== Thioredoxin H4 (TRX4) in Arabidopsis thaliana ==

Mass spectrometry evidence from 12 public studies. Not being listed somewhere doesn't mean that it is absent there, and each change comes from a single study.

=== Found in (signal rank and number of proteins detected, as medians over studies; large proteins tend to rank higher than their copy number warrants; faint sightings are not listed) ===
  seed	rank 1600 of 7800 (1 study)
  mature pollen	rank 1200 of 3700 (1 study)
  seedling	rank 2100 of 6100 (3 studies, 1600 to 3100)
  leaf epidermis	rank 2000 of 3700 (1 study)
  leaf epidermis (Arabidopsis thaliana with Fusarium graminearum)	rank 2000 of 3600 (1 study)
  root	rank 2900 of 7300 (2 studies, 2200 to 3700)
  shoot	rank 2900 of 6100 (2 studies, 2700 to 3000)
  whole plant	rank 3400 of 7700 (2 studies, 3200 to 3600)

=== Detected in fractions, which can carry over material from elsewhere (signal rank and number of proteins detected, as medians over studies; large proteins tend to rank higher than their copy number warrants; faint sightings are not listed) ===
  seed, monosomes	rank 1200 of 6300 (1 study)
  seed, polysomes	rank 1200 of 6400 (1 study)

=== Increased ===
  Cvi-0 vs Col-0, imbibed seeds, polysomal fraction, in seeds of Arabidopsis thaliana accession Cvi-0 vs seeds of Arabidopsis thaliana accession Col-0: 1.7x (n=3)
  lon1-1 mutant vs wild type Col-0, in 8-day-old dark-grown seedlings of Arabidopsis thaliana: 1.6x (n=3)